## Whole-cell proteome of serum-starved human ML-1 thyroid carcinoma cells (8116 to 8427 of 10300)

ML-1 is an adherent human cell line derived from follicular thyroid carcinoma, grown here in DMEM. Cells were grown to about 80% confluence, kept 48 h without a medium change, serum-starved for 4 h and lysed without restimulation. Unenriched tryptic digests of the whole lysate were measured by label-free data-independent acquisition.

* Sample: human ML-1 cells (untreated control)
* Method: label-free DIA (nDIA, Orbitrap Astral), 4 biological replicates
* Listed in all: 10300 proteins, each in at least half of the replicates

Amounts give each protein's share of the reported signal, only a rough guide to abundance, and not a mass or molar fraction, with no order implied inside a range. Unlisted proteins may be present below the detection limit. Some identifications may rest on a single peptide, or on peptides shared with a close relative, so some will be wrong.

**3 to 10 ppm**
* ABITRAM (Protein Abitram)
* ADCK1 (AarF domain-containing protein kinase 1)
* ADCY3 (Adenylate cyclase type 3)
* ADGRL1 (Adhesion G protein-coupled receptor L1)
* AKIRIN1 (Akirin-1)
* AMD1 (S-adenosylmethionine decarboxylase proenzyme)
* AMOTL2 (Angiomotin-like protein 2)
* ANAPC15 (Anaphase-promoting complex subunit 15)
* ANKRD2 (Ankyrin repeat domain-containing protein 2)
* AP1AR (AP-1 complex-associated regulatory protein)
* APLP1 (Amyloid beta precursor like protein 1)
* APPBP2 (Amyloid protein-binding protein 2)
* ARHGAP27 (Rho GTPase-activating protein 27)
* ARID4A (AT-rich interactive domain-containing protein 4A)
* ASXL1 (Polycomb group protein ASXL1)
* ATF6 (Cyclic AMP-dependent transcription factor ATF-6 alpha)
* ATF6B (Cyclic AMP-dependent transcription factor ATF-6 beta)
* ATG14 (Beclin 1-associated autophagy-related key regulator)
* ATP2B2 (Plasma membrane calcium-transporting ATPase 2)
* B3GNT2 (N-acetyllactosaminide beta-1,3-N-acetylglucosaminyltransferase 2)
* BACH1 (Transcription regulator protein BACH1)
* BCORL1 (BCL-6 corepressor-like protein 1)
* BIRC5 (Baculoviral IAP repeat-containing protein 5)
* BMAL1 (Basic helix-loop-helix ARNT-like protein 1)
* BRPF3 (Bromodomain and PHD finger-containing protein 3)
* BTG1 (Protein BTG1)
* C15orf39 (Uncharacterized protein C15orf39)
* C2CD2L (Phospholipid transfer protein C2CD2L)
* C2CD4C (C2 calcium-dependent domain-containing protein 4C)
* C3orf18 (Uncharacterized protein C3orf18)
* CAMKK1 (Calcium/calmodulin-dependent protein kinase kinase 1)
* CAMSAP3 (Calmodulin-regulated spectrin-associated protein 3)
* CD248 (Endosialin)
* CDCA5 (Sororin)
* CDS1 (Phosphatidate cytidylyltransferase 1)
* CEMIP (Cell migration-inducing and hyaluronan-binding protein)
* CENPI (Centromere protein I)
* CENPU (Centromere protein U)
* CEP135 (Centrosomal protein of 135 kDa)
* CEP76 (Centrosomal protein of 76 kDa)
* CEP78 (Centrosomal protein of 78 kDa)
* CHFR (E3 ubiquitin-protein ligase CHFR)
* CHST11 (Carbohydrate sulfotransferase 11)
* CHST12 (Carbohydrate sulfotransferase 12)
* CIB1 (Calcium and integrin-binding protein 1)
* CLK1 (Dual specificity protein kinase CLK1)
* CLUAP1 (Clusterin-associated protein 1)
* CNK3/IPCEF1 (CNK3/IPCEF1 fusion protein)
* CNN1 (Calponin-1)
* COL4A1 (Collagen alpha-1(IV) chain)
* COLEC12 (Collectin-12)
* CRPPA (D-ribitol-5-phosphate cytidylyltransferase)
* CST9 (Cystatin-9)
* CYB5D2 (Neuferricin)
* CYP1A1 (Cytochrome P450 1A1)
* CYP4V2 (Cytochrome P450 4V2)
* DDIT4 (DNA damage-inducible transcript 4 protein)
* DENND2D (DENN domain-containing protein 2D)
* DENND5A (DENN domain-containing protein 5A)
* DGKD (Diacylglycerol kinase delta)
* DGKH (Diacylglycerol kinase eta)
* DHX58 (ATP-dependent RNA helicase DHX58)
* DIPK1B (Divergent protein kinase domain 1B)
* DOP1A (Protein DOP1A)
* DTL (Denticleless protein homolog)
* DYNLT2B (Dynein light chain Tctex-type protein 2B)
* EDEM2 (ER degradation-enhancing alpha-mannosidase-like protein 2)
* EFCAB2 (Dynein regulatory complex protein 8)
* ELK1 (ETS domain-containing protein Elk-1)
* ENDOV (Endonuclease V)
* ENTPD4 (Ectonucleoside triphosphate diphosphohydrolase 4)
* ENTPD6 (Ectonucleoside triphosphate diphosphohydrolase 6)
* EPB41L4A (Band 4.1-like protein 4A)
* EPC1 (Enhancer of polycomb homolog 1)
* EPHA5 (Ephrin type-A receptor 5)
* ERN1 (Serine/threonine-protein kinase/endoribonuclease IRE1)
* ETNK2 (Ethanolamine kinase 2)
* ETS1 (Protein C-ets-1)
* EZH1 (Histone-lysine N-methyltransferase EZH1)
* F2R (Proteinase-activated receptor 1)
* F2RL3 (Proteinase-activated receptor 4)
* FABP4 (Fatty acid-binding protein, adipocyte)
* FADS3 (Fatty acid desaturase 3)
* FAM117B (Protein FAM117B)
* FAM169A (Soluble lamin-associated protein of 75 kDa)
* FAM193A (Protein FAM193A)
* FAM204A (Protein FAM204A)
* FAM76A (Protein FAM76A)
* FAM76B (Protein FAM76B)
* FAM89B (Leucine repeat adapter protein 25)
* FANCA (Fanconi anemia group A protein)
* FANCB (Fanconi anemia group B protein)
* FBP1 (Fructose-1,6-bisphosphatase 1)
* FBXO33 (F-box only protein 33)
* FBXW9 (F-box/WD repeat-containing protein 9)
* FCHSD2 (F-BAR and double SH3 domains protein 2)
* FLRT3 (Leucine-rich repeat transmembrane protein FLRT3)
* FNDC10 (Fibronectin type III domain-containing protein 10)
* FRMD5 (FERM domain-containing protein 5)
* GANC (Neutral alpha-glucosidase C)
* GARRE1 (Granule associated Rac and RHOG effector protein 1)
* GBA2 (Non-lysosomal glucosylceramidase)
* GBP7 (Guanylate-binding protein 7)
* GGACT (Gamma-glutamylaminecyclotransferase)
* GK5 (Glycerol kinase 5)
* GLDC (Glycine dehydrogenase (decarboxylating), mitochondrial)
* GLI3 (Transcriptional activator GLI3)
* GLIPR1 (Glioma pathogenesis-related protein 1)
* GLRX2 (Glutaredoxin-2, mitochondrial)
* GMNN (Geminin)
* GNB4 (Guanine nucleotide-binding protein subunit beta-4)
* GNB5 (Guanine nucleotide-binding protein subunit beta-5)
* GORAB (RAB6-interacting golgin)
* GPD1 (Glycerol-3-phosphate dehydrogenase [NAD(+)], cytoplasmic)
* GPR137B (Integral membrane protein GPR137B)
* GUCY1B1 (Guanylate cyclase soluble subunit beta-1)
* HABP2 (Factor VII-activating protease)
* HCK (Tyrosine-protein kinase HCK)
* HMBOX1 (Homeobox-containing protein 1)
* HMGCR (3-hydroxy-3-methylglutaryl-coenzyme A reductase)
* HMGN4 (High mobility group nucleosome-binding domain-containing protein 4)
* HMGXB4 (HMG domain-containing protein 4)
* HNF1A (Hepatocyte nuclear factor 1-alpha)
* HOMEZ (Homeobox and leucine zipper protein Homez)
* HSPB7 (Heat shock protein beta-7)
* HVCN1 (Voltage-gated hydrogen channel 1)
* HYI (Putative hydroxypyruvate isomerase)
* ICE1 (Little elongation complex subunit 1)
* IFT20 (Intraflagellar transport protein 20 homolog)
* IFT57 (Intraflagellar transport protein 57 homolog)
* IKBKE (Inhibitor of nuclear factor kappa-B kinase subunit epsilon)
* IL7R (Interleukin-7 receptor subunit alpha)
* IQCJ-SCHIP1 (IQCJ-SCHIP1 readthrough transcript protein)
* ITPKB (Inositol-trisphosphate 3-kinase B)
* JMY (Junction-mediating and -regulatory protein)
* KCNJ16 (Inward rectifier potassium channel 16)
* KDM8 (Bifunctional peptidase and arginyl-hydroxylase JMJD5)
* KLHL13 (Kelch-like protein 13)
* KLHL26 (Kelch-like protein 26)
* KLHL36 (Kelch-like protein 36)
* KLHL5 (Kelch-like protein 5)
* KNL1 (Outer kinetochore KNL1 complex subunit KNL1)
* LHFPL6 (LHFPL tetraspan subfamily member 6 protein)
* LIAT1 (Protein LIAT1)
* LNX2 (Ligand of Numb protein X 2)
* LOXL3 (Lysyl oxidase homolog 3)
* LRP12 (Low-density lipoprotein receptor-related protein 12)
* LTBP3 (Latent-transforming growth factor beta-binding protein 3)
* LYPD1 (Ly6/PLAUR domain-containing protein 1)
* MACIR (Macrophage immunometabolism regulator)
* MAML1 (Mastermind-like protein 1)
* MAP3K1 (Mitogen-activated protein kinase kinase kinase 1)
* MAPK11 (Mitogen-activated protein kinase 11)
* MAPKAPK5 (MAP kinase-activated protein kinase 5)
* MBP (Myelin basic protein)
* MBTPS1 (Membrane-bound transcription factor site-1 protease)
* MCTP2 (Multiple C2 and transmembrane domain-containing protein 2)
* MEX3C (RNA-binding E3 ubiquitin-protein ligase MEX3C)
* MFSD12 (Major facilitator superfamily domain-containing protein 12)
* MID1IP1 (Mid1-interacting protein 1)
* MLF1 (Myeloid leukemia factor 1)
* MOB3C (MOB kinase activator 3C)
* MON1A (Vacuolar fusion protein MON1 homolog A)
* MPLKIP (M-phase-specific PLK1-interacting protein)
* MRM2 (rRNA methyltransferase 2, mitochondrial)
* MSX2 (Homeobox protein MSX-2)
* MYLK (Myosin light chain kinase, smooth muscle)
* NATD1 (Protein NATD1)
* NDFIP1 (NEDD4 family-interacting protein 1)
* NECTIN1 (Nectin-1)
* NEDD9 (Enhancer of filamentation 1)
* NEGR1 (Neuronal growth regulator 1)
* NEK6 (Serine/threonine-protein kinase Nek6)
* NHSL1 (NHS-like protein 1)
* NID1 (Nidogen-1)
* NPHP3 (Nephrocystin-3)
* NPR3 (Atrial natriuretic peptide receptor 3)
* NUDT7 (Peroxisomal coenzyme A diphosphatase NUDT7)
* NUS1 (Dehydrodolichyl diphosphate synthase complex subunit NUS1)
* NYNRIN (Protein NYNRIN)
* PABIR1 (PPP2R1A-PPP2R2A-interacting phosphatase regulator 1)
* PACC1 (Proton-activated chloride channel)
* PAK3 (Serine/threonine-protein kinase PAK 3)
* PCDHB13 (Protocadherin beta-13)
* PCDHB8 (Protocadherin beta-8)
* PDE2A (cGMP-dependent 3',5'-cyclic phosphodiesterase)
* PDE4A (3',5'-cyclic-AMP phosphodiesterase 4A)
* PDE8B (High affinity cAMP-specific and IBMX-insensitive 3',5'-cyclic phosphodiesterase 8B)
* PDSS1 (All trans-polyprenyl-diphosphate synthase PDSS1)
* PHF1 (PHD finger protein 1)
* PHF20 (PHD finger protein 20)
* PHLPP2 (PH domain leucine-rich repeat-containing protein phosphatase 2)
* PIGA (Phosphatidylinositol N-acetylglucosaminyltransferase subunit A)
* PITPNM2 (Membrane-associated phosphatidylinositol transfer protein 2)
* PMAIP1 (Phorbol-12-myristate-13-acetate-induced protein 1)
* PMP2 (Myelin P2 protein)
* POTEI (POTE ankyrin domain family member I)
* PPM1L (Protein phosphatase 1L)
* PSTPIP2 (Proline-serine-threonine phosphatase-interacting protein 2)
* PTPRU (Receptor-type tyrosine-protein phosphatase U)
* PTS (6-pyruvoyl tetrahydrobiopterin synthase)
* QSER1 (Glutamine and serine-rich protein 1)
* R3HDM2 (R3H domain-containing protein 2)
* R3HDM4 (R3H domain-containing protein 4)
* RAB38 (Ras-related protein Rab-38)
* RAD18 (E3 ubiquitin-protein ligase RAD18)
* RASSF4 (Ras association domain-containing protein 4)
* RC3H2 (Roquin-2)
* REST (RE1-silencing transcription factor)
* RFWD3 (E3 ubiquitin-protein ligase RFWD3)
* RFXAP (Regulatory factor X-associated protein)
* RGP1 (RAB6A-GEF complex partner protein 2)
* RGS19 (Regulator of G-protein signaling 19)
* RHBDD1 (Rhomboid-related protein 4)
* RHOD (Rho-related GTP-binding protein RhoD)
* RIC1 (Guanine nucleotide exchange factor subunit RIC1)
* RIN3 (Ras and Rab interactor 3)
* RLIM (E3 ubiquitin-protein ligase RLIM)
* RND3 (Rho-related GTP-binding protein RhoE)
* RNF216 (E3 ubiquitin-protein ligase RNF216)
* RNF41 (E3 ubiquitin-protein ligase NRDP1)
* RNF7 (RING-box protein 2)
* RNFT1 (E3 ubiquitin-protein ligase RNFT1)
* RTN2 (Reticulon-2)
* SAMD4A (Protein Smaug homolog 1)
* SCAND1 (SCAN domain-containing protein 1)
* SDC3 (Syndecan-3)
* SDHAF4 (Succinate dehydrogenase assembly factor 4, mitochondrial)
* SENP7 (Sentrin-specific protease 7)
* SESN3 (Sestrin-3)
* SGMS1 (Phosphatidylcholine:ceramide cholinephosphotransferase 1)
* SGSM3 (Small G protein signaling modulator 3)
* SHB (SH2 domain-containing adapter protein B)
* SHROOM1 (Protein Shroom1)
* SIAH1 (E3 ubiquitin-protein ligase SIAH1)
* SKA1 (SKA complex subunit 1)
* SKA3 (Spindle and kinetochore-associated protein 3)
* SLC12A6 (Solute carrier family 12 member 6)
* SLC25A31 (ADP/ATP translocase 4)
* SLC27A5 (Long-chain fatty acid transport protein 5)
* SLC35A3 (UDP-N-acetylglucosamine transporter)
* SLC35F5 (Solute carrier family 35 member F5)
* SLC41A2 (Solute carrier family 41 member 2)
* SLX4IP (Protein SLX4IP)
* SMIM19 (Small integral membrane protein 19)
* SMOX (Spermine oxidase)
* SNAPC1 (snRNA-activating protein complex subunit 1)
* SNRK (SNF-related serine/threonine-protein kinase)
* SPINDOC (Spindlin interactor and repressor of chromatin-binding protein)
* SRCIN1 (SRC kinase signaling inhibitor 1)
* SRD5A3 (Polyprenal reductase)
* SREBF2 (Sterol regulatory element-binding protein 2)
* SSH2 (Protein phosphatase Slingshot homolog 2)
* ST3GAL2 (CMP-N-acetylneuraminate-beta-galactosamide-alpha-2,3-sialyltransferase 2)
* STIMATE (Store-operated calcium entry regulator STIMATE)
* STK16 (Serine/threonine-protein kinase 16)
* STK32A (Serine/threonine-protein kinase 32A)
* STMN3 (Stathmin-3)
* SVIP (Small VCP/p97-interacting protein)
* TADA2B (Transcriptional adapter 2-beta)
* TAF1 (Transcription initiation factor TFIID subunit 1)
* TAF13 (Transcription initiation factor TFIID subunit 13)
* TAF1B (TATA box-binding protein-associated factor RNA polymerase I subunit B)
* TAFAZZIN (Tafazzin)
* TBC1D14 (TBC1 domain family member 14)
* TBC1D8 (TBC1 domain family member 8)
* TECPR2 (Tectonin beta-propeller repeat-containing protein 2)
* THNSL2 (Threonine synthase-like 2)
* TICAM2 (TIR domain-containing adapter molecule 2)
* TM7SF2 (Delta(14)-sterol reductase TM7SF2)
* TMCO4 (Transmembrane and coiled-coil domain-containing protein 4)
* TMEM147 (BOS complex subunit TMEM147)
* TMEM169 (Transmembrane protein 169)
* TMEM184A (Transmembrane protein 184A)
* TMEM184B (Transmembrane protein 184B)
* TMEM186 (Transmembrane protein 186)
* TMEM231 (Transmembrane protein 231)
* TMEM63C (Osmosensitive cation channel TMEM63C)
* TMOD1 (Tropomodulin-1)
* TMOD2 (Tropomodulin-2)
* TMTC1 (Protein O-mannosyl-transferase TMTC1)
* TNK2 (Activated CDC42 kinase 1)
* TNKS (Poly [ADP-ribose] polymerase tankyrase-1)
* TOPBP1 (DNA topoisomerase 2-binding protein 1)
* TOX (Thymocyte selection-associated high mobility group box protein TOX)
* TRAF1 (TNF receptor-associated factor 1)
* TRIM37 (E3 ubiquitin-protein ligase TRIM37)
* TTC12 (Tetratricopeptide repeat protein 12)
* TTC3 (E3 ubiquitin-protein ligase TTC3)
* TTC8 (Tetratricopeptide repeat protein 8)
* TVP23C (Golgi apparatus membrane protein TVP23 homolog C)
* UBE3D (E3 ubiquitin-protein ligase E3D)
* USP42 (Ubiquitin carboxyl-terminal hydrolase 42)
* VPS54 (Vacuolar protein sorting-associated protein 54)
* VWA1 (von Willebrand factor A domain-containing protein 1)
* WDR25 (WD repeat-containing protein 25)
* XPA (DNA repair protein complementing XP-A cells)
* XYLB (Xylulose kinase)
* ZBTB21 (Zinc finger and BTB domain-containing protein 21)
* ZDHHC18 (Palmitoyltransferase ZDHHC18)
* ZEB2 (Zinc finger E-box-binding homeobox 2)
* ZNF121 (Zinc finger protein 121)
* ZNF362 (Zinc finger protein 362)
* ZNF444 (Zinc finger protein 444)
* ZNF518A (Zinc finger protein 518A)
* ZNF597 (Zinc finger protein 597)
* ZNF608 (Zinc finger protein 608)
* ZNF618 (Zinc finger protein 618)
* ZNF667 (Zinc finger protein 667)
* ZNF691 (Zinc finger protein 691)
* ZRSR2 (U2 small nuclear ribonucleoprotein auxiliary factor 35 kDa subunit-related protein 2)
* ZZZ3 (ZZ-type zinc finger-containing protein 3)